metE2 – 5-methyltetrahydropteroyltriglutamate--homocysteine S-methyltransferase (methionine synthase II, Haloferax volcanii [HVO_2743]

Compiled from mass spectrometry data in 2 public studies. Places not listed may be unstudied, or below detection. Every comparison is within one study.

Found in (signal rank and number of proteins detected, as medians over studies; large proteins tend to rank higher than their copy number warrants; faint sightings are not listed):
• cultured cells [rank 620 of 2200 (1 study)]

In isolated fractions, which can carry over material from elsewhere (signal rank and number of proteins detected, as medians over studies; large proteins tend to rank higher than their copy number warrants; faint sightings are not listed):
• cultured cells, soluble fraction [rank 100 of 2200 (1 study)]
• cultured cells, membranes [rank 220 of 2200 (1 study)]